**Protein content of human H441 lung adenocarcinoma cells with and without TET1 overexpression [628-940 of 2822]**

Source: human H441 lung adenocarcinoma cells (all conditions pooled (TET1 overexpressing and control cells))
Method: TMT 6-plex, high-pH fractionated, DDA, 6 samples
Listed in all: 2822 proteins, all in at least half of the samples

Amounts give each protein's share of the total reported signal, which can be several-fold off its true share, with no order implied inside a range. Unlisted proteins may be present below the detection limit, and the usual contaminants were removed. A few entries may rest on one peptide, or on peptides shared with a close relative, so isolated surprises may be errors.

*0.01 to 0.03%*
gene_name,accession,protein_name
ABHD11,Q8NFV4,sn-1-specific diacylglycerol lipase ABHD11
ACADVL,P49748,"Very long-chain specific acyl-CoA dehydrogenase, mitochondrial"
ACLY,P53396,ATP-citrate synthase
ACOT13,Q9NPJ3,Acyl-coenzyme A thioesterase 13
ACSL3,O95573,Fatty acid CoA ligase Acsl3
ACTN1,P12814,Alpha-actinin-1
ACTR2,P61160,Actin-related protein 2
ACTR3,P61158,Actin-related protein 3
ADH5,P11766,Alcohol dehydrogenase class-3
AHCY,P23526,Adenosylhomocysteinase
AK3,Q9UIJ7,"GTP:AMP phosphotransferase AK3, mitochondrial"
ALDH18A1,P54886,Delta-1-pyrroline-5-carboxylate synthase
ALDH4A1,P30038,"Delta-1-pyrroline-5-carboxylate dehydrogenase, mitochondrial"
ALDH7A1,P49419,Alpha-aminoadipic semialdehyde dehydrogenase
ALYREF,Q86V81,THO complex subunit 4
ANXA3,P12429,Annexin A3
ANXA4,P09525,Annexin A4
API5,Q9BZZ5,Apoptosis inhibitor 5
APLP2,Q06481,Amyloid beta precursor like protein 2
APMAP,Q9HDC9,Adipocyte plasma membrane-associated protein
ARCN1,P48444,Coatomer subunit delta
ARF3,P61204,ADP-ribosylation factor 3
ARFGEF2,Q9Y6D5,Brefeldin A-inhibited guanine nucleotide-exchange protein 2
ARL8B,Q9NVJ2,ADP-ribosylation factor-like protein 8B
ARMC10,Q8N2F6,Armadillo repeat-containing protein 10
ASAH1,Q13510,Acid ceramidase
ATP5F1E,P56381,"ATP synthase F(1) complex subunit epsilon, mitochondrial"
ATP5ME,P56385,"ATP synthase F(0) complex subunit e, mitochondrial"
ATP5PD,O75947,"ATP synthase peripheral stalk subunit d, mitochondrial"
ATP5PF,P18859,"ATP synthase peripheral stalk subunit F6, mitochondrial"
BAG2,O95816,BAG family molecular chaperone regulator 2
BAG3,O95817,BAG family molecular chaperone regulator 3
BOP1,Q14137,Ribosome biogenesis protein BOP1
BZW1,Q7L1Q6,eIF5-mimic protein 2
CACNG6,Q9BXT2,Voltage-dependent calcium channel gamma-6 subunit
CACYBP,Q9HB71,Calcyclin-binding protein
CAND1,Q86VP6,Cullin-associated NEDD8-dissociated protein 1
CAPN1,P07384,Calpain-1 catalytic subunit
CAPRIN1,Q14444,Caprin-1
CAT,P04040,Catalase
CBX1,P83916,Chromobox protein homolog 1
CBX3,Q13185,Chromobox protein homolog 3
CCAR1,Q8IX12,Cell division cycle and apoptosis regulator protein 1
CCT3,P49368,T-complex protein 1 subunit gamma
CD46,P15529,Membrane cofactor protein
CD63,P08962,CD63 antigen
CDC37,Q16543,Hsp90 co-chaperone Cdc37
CEACAM5,P06731,Cell adhesion molecule CEACAM5
CGN,Q9P2M7,Cingulin
CHD4,Q14839,Chromodomain-helicase-DNA-binding protein 4
CLINT1,Q14677,Clathrin interactor 1
CNP,P09543,"2',3'-cyclic-nucleotide 3'-phosphodiesterase"
COLGALT1,Q8NBJ5,Procollagen galactosyltransferase 1
COPG1,Q9Y678,Coatomer subunit gamma-1
CORO1A,P31146,Coronin-1A
COTL1,Q14019,Coactosin-like protein
CPSF6,Q16630,Cleavage and polyadenylation specificity factor subunit 6
CSNK1A1,P48729,Casein kinase I isoform alpha
CSTF2,P33240,Cleavage stimulation factor subunit 2
CTSD,P07339,Cathepsin D
DARS1,P14868,"Aspartate--tRNA ligase, cytoplasmic"
DAZAP1,Q96EP5,DAZ-associated protein 1
DDB1,Q16531,DNA damage-binding protein 1
DDX18,Q9NVP1,ATP-dependent RNA helicase DDX18
DDX21,Q9NR30,Nucleolar RNA helicase 2
DDX50,Q9BQ39,ATP-dependent RNA helicase DDX50
DHCR24,Q15392,Delta(24)-sterol reductase
DHCR7,Q9UBM7,7-dehydrocholesterol reductase
DHRS4,Q9BTZ2,Dehydrogenase/reductase SDR family member 4
DHRS7,Q9Y394,Dehydrogenase/reductase SDR family member 7
DHX15,O43143,ATP-dependent RNA helicase DHX15
DNAJA1,P31689,DnaJ homolog subfamily A member 1
DNAJA2,O60884,DnaJ homolog subfamily A member 2
DNAJA3,Q96EY1,"DnaJ homolog subfamily A member 3, mitochondrial"
DNAJC19,Q96DA6,Mitochondrial import inner membrane translocase subunit TIM14
DNAJC3,Q13217,DnaJ homolog subfamily C member 3
DNAJC8,O75937,DnaJ homolog subfamily C member 8
DPYSL2,Q16555,Dihydropyrimidinase-related protein 2
DYNC1H1,Q14204,Cytoplasmic dynein 1 heavy chain 1
EBNA1BP2,Q99848,Probable rRNA-processing protein EBP2
ECI1,P42126,"Enoyl-CoA delta isomerase 1, mitochondrial"
ECPAS,Q5VYK3,Proteasome adapter and scaffold protein ECM29
EEA1,Q15075,Early endosome antigen 1
EIF2A,Q9BY44,Eukaryotic translation initiation factor 2A
EIF2S3,P41091,Eukaryotic translation initiation factor 2 subunit 3
EIF3A,Q14152,Eukaryotic translation initiation factor 3 subunit A
EIF3B,P55884,Eukaryotic translation initiation factor 3 subunit B
EIF3E,P60228,Eukaryotic translation initiation factor 3 subunit E
EIF3G,O75821,Eukaryotic translation initiation factor 3 subunit G
EIF3I,Q13347,Eukaryotic translation initiation factor 3 subunit I
EIF4B,P23588,Eukaryotic translation initiation factor 4B
EPHA2,P29317,Ephrin type-A receptor 2
ERP44,Q9BS26,Endoplasmic reticulum resident protein 44
EWSR1,Q01844,RNA-binding protein EWS
FAU,P62861,Ubiquitin-like FUBI-ribosomal protein eS30 fusion protein
FUS,P35637,RNA-binding protein FUS
GADD45GIP1,Q8TAE8,Large ribosomal subunit protein mL64
GALNT2,Q10471,Polypeptide N-acetylgalactosaminyltransferase 2
GALNT3,Q14435,Polypeptide N-acetylgalactosaminyltransferase 3
GALNT7,Q86SF2,N-acetylgalactosaminyltransferase 7
GARS1,P41250,Glycine--tRNA ligase
GATD3B,A0A0B4J2D5,
GDI2,P50395,Rab GDP dissociation inhibitor beta
GFPT1,Q06210,Glutamine--fructose-6-phosphate aminotransferase [isomerizing] 1
GNB1,P62873,Guanine nucleotide-binding protein G(I)/G(S)/G(T) subunit beta-1
GOLGB1,Q14789,Golgin subfamily B member 1
GSPT1,P15170,Eukaryotic peptide chain release factor GTP-binding subunit ERF3A
GTF2I,P78347,General transcription factor II-I
H2AC6,Q93077,Histone H2A type 1-C
HACD2,Q6Y1H2,Very-long-chain (3R)-3-hydroxyacyl-CoA dehydratase 2
HCFC1,P51610,Host cell factor 1
HDAC1,Q13547,Histone deacetylase 1
HDLBP,Q00341,Vigilin
HK2,P52789,Hexokinase-2
HLA-C,P10321,"HLA class I histocompatibility antigen, C alpha chain"
HM13,Q8TCT9,Signal peptide peptidase
HNRNPA0,Q13151,Heterogeneous nuclear ribonucleoprotein A0
HSD17B10,Q99714,3-hydroxyacyl-CoA dehydrogenase type-2
HSD17B11,Q8NBQ5,Estradiol 17-beta-dehydrogenase 11
HSDL2,Q6YN16,Hydroxysteroid dehydrogenase-like protein 2
IDH1,O75874,Isocitrate dehydrogenase [NADP] cytoplasmic
IDH2,P48735,"Isocitrate dehydrogenase [NADP], mitochondrial"
IDH3A,P50213,"Isocitrate dehydrogenase [NAD] subunit alpha, mitochondrial"
IFI16,Q16666,Gamma-interferon-inducible protein 16
IMUP,Q9GZP8,Immortalization up-regulated protein
INS-IGF2,F8WCM5,"Insulin, isoform 2"
IPO5,O00410,Importin-5
JPT1,Q9UK76,Jupiter microtubule associated homolog 1
KPNA2,P52292,Importin subunit alpha-1
KRAS,P01116,GTPase KRas
LAMB3,Q13751,Laminin subunit beta-3
LAMP2,P13473,Lysosome-associated membrane glycoprotein 2
LAP3,P28838,Cytosol aminopeptidase
LMAN2,Q12907,Vesicular integral-membrane protein VIP36
LMO7,Q8WWI1,LIM domain only protein 7
LSM8,O95777,U6 snRNA-associated Sm-like protein LSm8
LYPLA1,O75608,Acyl-protein thioesterase 1
M6PR,P20645,Cation-dependent mannose-6-phosphate receptor
MAGT1,Q9H0U3,Dolichyl-diphosphooligosaccharide--protein glycosyltransferase subunit MAGT1
MAP4,P27816,Microtubule-associated protein 4
MCM6,Q14566,DNA replication licensing factor MCM6
MCM7,P33993,DNA replication licensing factor MCM7
MET,P08581,Hepatocyte growth factor receptor
MFAP1,P55081,Microfibrillar-associated protein 1
MISP,Q8IVT2,Mitotic interactor and substrate of PLK1
MOGS,Q13724,Mannosyl-oligosaccharide glucosidase
MRPL3,P09001,Large ribosomal subunit protein uL3m
MRPL58,Q14197,Large ribosomal subunit protein mL62
MRPS28,Q9Y2Q9,Small ribosomal subunit protein bS1m
MRRF,Q96E11,"Ribosome-recycling factor, mitochondrial"
MSH2,P43246,DNA mismatch repair protein Msh2
MTA2,O94776,Metastasis-associated protein MTA2
MTDH,Q86UE4,Protein LYRIC
MTHFD2,P13995,"Bifunctional methylenetetrahydrofolate dehydrogenase/cyclohydrolase, mitochondrial"
MTREX,P42285,Exosome RNA helicase MTR4
MYO6,Q9UM54,Unconventional myosin-VI
NAA15,Q9BXJ9,"N-alpha-acetyltransferase 15, NatA auxiliary subunit"
NCEH1,Q6PIU2,Neutral cholesterol ester hydrolase 1
NDUFA2,O43678,NADH dehydrogenase [ubiquinone] 1 alpha subcomplex subunit 2
NDUFA4,O00483,Cytochrome c oxidase subunit NDUFA4
NDUFAB1,O14561,"Acyl carrier protein, mitochondrial"
NDUFS1,P28331,"NADH-ubiquinone oxidoreductase 75 kDa subunit, mitochondrial"
NDUFV1,P49821,"NADH dehydrogenase [ubiquinone] flavoprotein 1, mitochondrial"
NHP2,Q9NX24,H/ACA ribonucleoprotein complex subunit 2
NOL6,Q9H6R4,Nucleolar protein 6
NOP56,O00567,Nucleolar protein 56
NOP58,Q9Y2X3,Nucleolar protein 58
NPEPPS,P55786,Puromycin-sensitive aminopeptidase
NSF,P46459,Vesicle-fusing ATPase
NT5E,P21589,5'-nucleotidase
NUCKS1,Q9H1E3,Nuclear ubiquitous casein and cyclin-dependent kinase substrate 1
NUDC,Q9Y266,Nuclear migration protein nudC
NUP153,P49790,Nuclear pore complex protein Nup153
NUP58,Q9BVL2,Nucleoporin p58/p45
OCIAD1,Q9NX40,OCIA domain-containing protein 1
OCIAD2,Q56VL3,OCIA domain-containing protein 2
OGDH,Q02218,2-oxoglutarate dehydrogenase complex component E1
P4HA1,P13674,Prolyl 4-hydroxylase subunit alpha-1
PABPC4,Q13310,Polyadenylate-binding protein 4
PDHA1,P08559,"Pyruvate dehydrogenase E1 component subunit alpha, somatic form, mitochondrial"
PGAM5,Q96HS1,"Serine/threonine-protein phosphatase PGAM5, mitochondrial"
PKP3,Q9Y446,Plakophilin-3
PLIN3,O60664,Perilipin-3
PLOD2,O00469,"Procollagen-lysine,2-oxoglutarate 5-dioxygenase 2"
PLP2,Q04941,Proteolipid protein 2
PLXNB2,O15031,Plexin-B2
PMFBP1,Q8TBY8,Polyamine-modulated factor 1-binding protein 1
PMPCB,O75439,Mitochondrial-processing peptidase subunit beta
PNN,Q9H307,Pinin
PPA1,Q15181,Inorganic pyrophosphatase
PPA2,Q9H2U2,"Inorganic pyrophosphatase 2, mitochondrial"
PPIG,Q13427,Peptidyl-prolyl cis-trans isomerase G
PPM1G,O15355,Protein phosphatase 1G
PPP1CA,P62136,Serine/threonine-protein phosphatase PP1-alpha catalytic subunit
PPP2CA,P67775,Serine/threonine-protein phosphatase 2A catalytic subunit alpha isoform
PPP2R1A,P30153,Serine/threonine-protein phosphatase 2A 65 kDa regulatory subunit A alpha isoform
PRDX2,P32119,Peroxiredoxin-2
PRDX5,P30044,"Peroxiredoxin-5, mitochondrial"
PRDX6,P30041,Peroxiredoxin-6
PRPF8,Q6P2Q9,Pre-mRNA-processing-splicing factor 8
PSMA3,P25788,Proteasome subunit alpha type-3
PSMA4,P25789,Proteasome subunit alpha type-4
PSMA7,O14818,Proteasome subunit alpha type-7
PSMB1,P20618,Proteasome subunit beta type-1
PSMB6,P28072,Proteasome subunit beta type-6
PSMB7,Q99436,Proteasome subunit beta type-7
PSMC1,P62191,26S proteasome regulatory subunit 4
PSMC2,P35998,26S proteasome regulatory subunit 7
PSMC4,P43686,26S proteasome regulatory subunit 6B
PSMD2,Q13200,26S proteasome non-ATPase regulatory subunit 2
PSMD3,O43242,26S proteasome non-ATPase regulatory subunit 3
PSMD4,P55036,26S proteasome non-ATPase regulatory subunit 4
PSMD6,Q15008,26S proteasome non-ATPase regulatory subunit 6
PSMD7,P51665,26S proteasome non-ATPase regulatory subunit 7
PUF60,Q9UHX1,Poly(U)-binding-splicing factor PUF60
PYGL,P06737,"Glycogen phosphorylase, liver form"
QSOX1,O00391,Sulfhydryl oxidase 1
RAB27A,P51159,Ras-related protein Rab-27A
RAB8A,P61006,Ras-related protein Rab-8A
RALB,P11234,Ras-related protein Ral-B
RANBP2,P49792,E3 SUMO-protein ligase RanBP2
RARS1,P54136,"Arginine--tRNA ligase, cytoplasmic"
RBM17,Q96I25,Splicing factor 45
RBM3,P98179,RNA-binding protein 3
RDH11,Q8TC12,Retinol dehydrogenase 11
RNF20,Q5VTR2,E3 ubiquitin-protein ligase BRE1A
RPL22,P35268,Large ribosomal subunit protein eL22
RPL27,P61353,Large ribosomal subunit protein eL27
RPL38,P63173,Large ribosomal subunit protein eL38
RPS14,P62263,Small ribosomal subunit protein uS11
RPS27,P42677,Small ribosomal subunit protein eS27
RRP15,Q9Y3B9,RRP15-like protein
RRS1,Q15050,Ribosome biogenesis regulatory protein homolog
RTRAF,Q9Y224,"RNA transcription, translation and transport factor protein"
RUVBL2,Q9Y230,RuvB-like 2
S100A13,Q99584,Protein S100-A13
SAFB2,Q14151,Scaffold attachment factor B2
SAMM50,Q9Y512,Sorting and assembly machinery component 50 homolog
SARG,Q9BW04,Specifically androgen-regulated gene protein
SART1,O43290,U4/U6.U5 tri-snRNP-associated protein 1
SCAMP2,O15127,Secretory carrier-associated membrane protein 2
SCFD1,Q8WVM8,Sec1 family domain-containing protein 1
SDC4,P31431,Syndecan-4
SEC11A,P67812,Signal peptidase complex catalytic subunit SEC11A
SEC23A,Q15436,Protein transport protein Sec23A
SEC61A1,P61619,Protein transport protein Sec61 subunit alpha isoform 1
SEC61B,P60468,Protein transport protein Sec61 subunit beta
SEMA4B,Q9NPR2,Semaphorin-4B
SF3A1,Q15459,Splicing factor 3A subunit 1
SF3A2,Q15428,Splicing factor 3A subunit 2
SLC1A5,Q15758,Neutral amino acid transporter B(0)
SLC25A1,P53007,"Tricarboxylate transport protein, mitochondrial"
SLC25A11,Q02978,Mitochondrial 2-oxoglutarate/malate carrier protein
SLC35B2,Q8TB61,Adenosine 3'-phospho 5'-phosphosulfate transporter 1
SLIRP,Q9GZT3,"SRA stem-loop-interacting RNA-binding protein, mitochondrial"
SLTM,Q9NWH9,SAFB-like transcription modulator
SMARCA5,O60264,SWI/SNF-related matrix-associated actin-dependent regulator of chromatin subfamily A member 5
SMC3,Q9UQE7,Structural maintenance of chromosomes protein 3
SMS,P52788,Spermine synthase
SMU1,Q2TAY7,WD40 repeat-containing protein SMU1
SNRNP200,O75643,U5 small nuclear ribonucleoprotein 200 kDa helicase
SNRPC,P09234,U1 small nuclear ribonucleoprotein C
SNRPD1,P62314,Small nuclear ribonucleoprotein Sm D1
SNRPD3,P62318,Small nuclear ribonucleoprotein Sm D3
SON,P18583,Protein SON
SORD,Q00796,Sorbitol dehydrogenase
SPTLC1,O15269,Serine palmitoyltransferase 1
SRP14,P37108,Signal recognition particle 14 kDa protein
SRP9,P49458,Signal recognition particle 9 kDa protein
SRPRB,Q9Y5M8,Signal recognition particle receptor subunit beta
STAT1,P42224,Signal transducer and activator of transcription 1-alpha/beta
STBD1,O95210,Starch-binding domain-containing protein 1
SUB1,P53999,Activated RNA polymerase II transcriptional coactivator p15
SYNGR2,O43760,Synaptogyrin-2
TAPBP,O15533,Tapasin
TARDBP,Q13148,TAR DNA-binding protein 43
TARS1,P26639,"Threonine--tRNA ligase 1, cytoplasmic"
TBL2,Q9Y4P3,Transducin beta-like protein 2
TCERG1,O14776,Transcription elongation regulator 1
TCP1,P17987,T-complex protein 1 subunit alpha
TES,Q9UGI8,Testin
TIAL1,Q01085,Nucleolysin TIAR
TIMM44,O43615,Mitochondrial import inner membrane translocase subunit TIM44
TIMM9,Q9Y5J7,Mitochondrial import inner membrane translocase subunit Tim9
TJP1,Q07157,Tight junction protein 1
TM9SF4,Q92544,Transmembrane 9 superfamily member 4
TMED2,Q15363,Transmembrane emp24 domain-containing protein 2
TMOD3,Q9NYL9,Tropomodulin-3
TOMM20,Q15388,Mitochondrial import receptor subunit TOM20 homolog
TOMM5,Q8N4H5,Mitochondrial import receptor subunit TOM5 homolog
TOP2A,P11388,DNA topoisomerase 2-alpha
TPD52,P55327,Tumor protein D52
TPD52L2,O43399,Tumor protein D54
TPT1,P13693,Translationally-controlled tumor protein
TXLNA,P40222,Alpha-taxilin
U2AF1,Q01081,Splicing factor U2AF 35 kDa subunit
U2SURP,O15042,U2 snRNP-associated SURP motif-containing protein
UBE2V1,Q13404,Ubiquitin-conjugating enzyme E2 variant 1
UFD1,Q92890,Ubiquitin recognition factor in ER-associated degradation protein 1
UGDH,O60701,UDP-glucose 6-dehydrogenase
UQCR10,Q9UDW1,Cytochrome b-c1 complex subunit 9
UQCRFS1,P47985,"Cytochrome b-c1 complex subunit Rieske, mitochondrial"
VAT1,Q99536,Synaptic vesicle membrane protein VAT-1 homolog
VCL,P18206,Vinculin
VPS29,Q9UBQ0,Vacuolar protein sorting-associated protein 29
VPS35,Q96QK1,Vacuolar protein sorting-associated protein 35
WBP11,Q9Y2W2,WW domain-binding protein 11
WDR1,O75083,WD repeat-containing protein 1
WDR43,Q15061,WD repeat-containing protein 43
YARS1,P54577,"Tyrosine--tRNA ligase, cytoplasmic"
YWHAB,P31946,14-3-3 protein beta/alpha
ZNF185,O15231,Zinc finger protein 185
ZYX,Q15942,Zyxin